== ZNF511 – Zinc finger protein 511 in Homo sapiens ==

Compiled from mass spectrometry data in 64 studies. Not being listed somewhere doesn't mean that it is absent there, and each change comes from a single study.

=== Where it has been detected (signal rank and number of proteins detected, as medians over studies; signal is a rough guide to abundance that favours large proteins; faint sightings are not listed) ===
jejunal enteroids	rank 1800 of 6700 (1 study)
pancreatic cancer cells	rank 2200 of 6300 (1 study)
soleus muscle	rank 3300 of 5800 (1 study)
mobilized peripheral blood CD34+ cells	rank 4000 of 8300 (1 study)
LM2 cells	rank 3800 of 7400 (1 study)
AML cells	rank 3700 of 6600 (1 study)
MDA-MB-231 cells	rank 4500 of 9400 (3 studies, 4400 to 6500)
LS174T cells	rank 3600 of 6000 (1 study)
iPSC-derived dopaminergic neurons	rank 4500 of 8800 (1 study)
LS180 cells	rank 5200 of 11000 (1 study)
HEK293 cells	rank 4800 of 8700 (3 studies, 4100 to 5200)
KM12C cells	rank 4300 of 6800 (1 study)
SK-N-BE(2) cells	rank 4700 of 7600 (1 study)
DLD-1 cells	rank 5200 of 8900 (3 studies, 4400 to 6600)
MCF-7 cells	rank 5100 of 8300 (3 studies, 3800 to 5500)
leukemic stem/progenitor cells	rank 5000 of 7800 (1 study)
KM12SM cells	rank 4600 of 6700 (1 study)
K562 cells	rank 5200 of 8300 (2 studies, 5100 to 5300)
HCT116 cells	rank 5700 of 9700 (2 studies, 5400 to 5900)
SW480 cells	rank 5500 of 8500 (1 study)
induced pluripotent stem cells	rank 5400 of 8000 (5 studies, 3300 to 6100)
Jurkat cells	rank 5400 of 7700 (3 studies, 3700 to 6200)
NCI-H2030 cells	rank 5500 of 7900 (1 study)
prostate cancer cells	rank 6100 of 9600 (1 study)
OCI-Ly1 cells	rank 5500 of 7900 (1 study)
JJN-3 cells	rank 5700 of 8400 (1 study)
iPSC-derived macrophages	rank 6000 of 9100 (1 study)
lymphoma cell lines	rank 6200 of 9100 (1 study)
A549 cells	rank 6100 of 8700 (2 studies, 5500 to 6600)
Huh7 cells	rank 6500 of 9500 (2 studies, 5500 to 7500)
SK-MEL-28 cells	rank 7200 of 11000 (1 study)
iPSC-derived cardiomyocytes	rank 7400 of 11000 (1 study)
MDA-MB-468 cells	rank 7500 of 11000 (1 study)

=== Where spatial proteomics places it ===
nucleus	NCI-H1568 cells, NCI-H1975 cells, NCI-H2009 cells
cytosol, including cytoskeleton (UniProt gives nucleus)	HCC827 cells, NCI-H322 cells

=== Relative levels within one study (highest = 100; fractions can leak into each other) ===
fractions of neural stem cells: cytosol 100, whole 85, nucleus 37

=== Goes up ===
MG132 vs DMSO in cysteine-free medium, in human HEK293T cells: 1.7× (n=4)
iPSC 201B7 vs parental dermal fibroblasts, in human induced pluripotent stem cells 201B7 vs human dermal fibroblasts HDF1388 in culture: 6.8× (n=3)
imatinib-resistant ImR vs parental K562, both drug-free, in human K562 chronic myeloid leukemia cells and their imatinib-resistant derivative ImR: 1.5× (n=4)
radioresistant OE33R vs parental radiosensitive OE33P, in human OE33 oesophageal adenocarcinoma cells: 1.6× (n=4)
5 uM brequinar (24 h) vs DMSO, in human PaTu-8902 pancreatic cancer cells: 1.5× (n=3)

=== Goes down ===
CR-1-31-B (10 nM, 36 h) vs DMSO, in human A375 melanoma cells: 2.1× (n=4)
differentiated cells vs stem cells, in differentiated epithelial cells of human colon organoids grown in vitro vs stem cells of human colon organoids grown in vitro: 1.5× (n=3)
cortical organoids (IDMA medium) vs undifferentiated iPSCs, in 10-week cortical organoids differentiated from human induced pluripotent stem cells vs human induced pluripotent stem cells (UCLiOO017-A-1 line): quantified only in iPSC (n=3)
chronic heat stress 39 °C for 1 day vs 37 °C, wild type, in human HEK293T cells: 4× (n=3)
chronic heat stress 39 °C for 1 day vs 37 °C, Hsp90α knockout, in human HEK293T cells: 1.7× (n=3)
chronic heat stress 39 °C for 4 days vs 37 °C, Hsp90α knockout, in human HEK293T cells: 1.6× (n=3)
replicative senescent vs proliferative, both ATP-supplemented, in NP-40-insoluble fraction of human IMR90 lung fibroblasts: 1.5× (n=4)
replicative senescent vs proliferative, in total lysate of human IMR90 lung fibroblasts: 1.9× (n=4)
Ngn2-induced neurons (18 days) vs hiPSCs, in human hiPSC-derived Ngn2-induced neurons vs human hiPSCs: 8.8× (n=2)
day 8 vs day 0 of neuronal differentiation, in H9 human embryonic stem cells differentiating into induced neurons by NGN2 induction: 2.7× (n=2)
day 10 vs day 0 of neuronal differentiation, in H9 human embryonic stem cells differentiating into induced neurons by NGN2 induction: 4.7× (n=2)
day 12 vs day 0 of neuronal differentiation, in H9 human embryonic stem cells differentiating into induced neurons by NGN2 induction: 2.4× (n=2)
day 14 of neuronal induction vs undifferentiated iPSCs, in human iPSC-derived cells carrying doxycycline-inducible NGN2, cultured feeder-free: 2.9× (n=3)
iPSC-derived endothelial cells (day 21) vs undifferentiated iPSCs, in human iPSC-derived endothelial cells vs human induced pluripotent stem cells: quantified only in iPSC (n=3)
day 7 of neuronal differentiation vs undifferentiated iPSCs, in human KOLF2.1J iPSCs differentiated into neurons in culture: 2.7× (n=5)
day 10 of neuronal differentiation vs undifferentiated iPSCs, in human KOLF2.1J iPSCs differentiated into neurons in culture: 4.2× (n=5)
day 14 of neuronal differentiation vs undifferentiated iPSCs, in human KOLF2.1J iPSCs differentiated into neurons in culture: quantified only in day 0 (n=5)
day 21 of neuronal differentiation vs undifferentiated iPSCs, in human KOLF2.1J iPSCs differentiated into neurons in culture: quantified only in day 0 (n=5)
day 7 of differentiation vs day 0 iPSCs, in human Ff-I01 iPSCs differentiated into hepatocyte-like cells in 2D culture: 1.8× (n=3)
day 9 of differentiation vs day 0 iPSCs, in human Ff-I01 iPSCs differentiated into hepatocyte-like cells in 2D culture: 1.8× (n=3)
day 11 of differentiation vs day 0 iPSCs, in human Ff-I01 iPSCs differentiated into hepatocyte-like cells in 2D culture: 1.9× (n=3)
day 13 of differentiation vs day 0 iPSCs, in human Ff-I01 iPSCs differentiated into hepatocyte-like cells in 2D culture: 2.2× (n=3); this study has 2 more such comparisons
basal-out suspension culture vs Matrigel culture, both in differentiation medium for 6 days, in human jejunal enteroids derived from adult stem cells: 2.6× (n=4)
apical-out suspension culture vs Matrigel culture, both in differentiation medium for 6 days, in human jejunal enteroids derived from adult stem cells: 5.5× (n=4)
compound T (48 h) vs DMSO, in human LNCaP cells: 1.9× (n=3)
long-term estrogen deprivation vs parental regular medium, in human MCF7 breast cancer cells: 1.6× (n=3)
palbociclib (7 days) vs DMSO, in serum-containing medium, in human MDA-MB-231 breast cancer cells: 1.9× (n=2)
palbociclib (7 days) vs DMSO, serum-free medium for the last 24 h, in human MDA-MB-231 breast cancer cells: 1.7× (n=3)
crenolanib plus HPI-1 combination vs DMSO control, in human MOLM-14 acute myeloid leukemia cells: 1.4× (n=3)
differentiation for 10 days vs undifferentiated, wild type, in human SH-SY5Y neuroblastoma cells: 1.5× (n=3)

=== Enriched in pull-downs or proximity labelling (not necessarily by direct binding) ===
H1.2 pull-down vs empty beads, in Strep-Tactin pull-downs from human HEK293T cell lysate: 9.6× (n=3)
ubiquitin pull-down vs empty beads, in Strep-Tactin pull-downs from human HEK293T cell lysate: 14× (n=3)

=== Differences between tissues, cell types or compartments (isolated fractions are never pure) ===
HLE cells vs PH5CH hepatocytes, in Homo sapiens: 1.9× higher (n=3)
nucleus vs cytosol, in human neural stem cells: 2.6× lower (n=4)

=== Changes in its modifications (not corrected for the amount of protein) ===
S185 phosphorylation (Q8NB15): cisplatin for 24 h vs untreated, V5-CT45 cells, in human OVCAR5 ovarian cancer cells: 1.8× higher (n=4)
S214 phosphorylation (Q8NB15): DYRK1B-SFB overexpression (doxycycline, 36 h) vs DYRK1B control line, in human RPE1 epithelial cells: 1.4× lower (n=2)
S230 phosphorylation (Q8NB15): 30 min anti-IgM stimulation vs unstimulated, both with DMSO solvent, in human BL-2 Burkitt lymphoma cells: 1.5× higher (n=2)
S230 phosphorylation (Q8NB15): 10% serum (10 min) vs untreated, in human DLD-1 cells: 10× higher (n=4)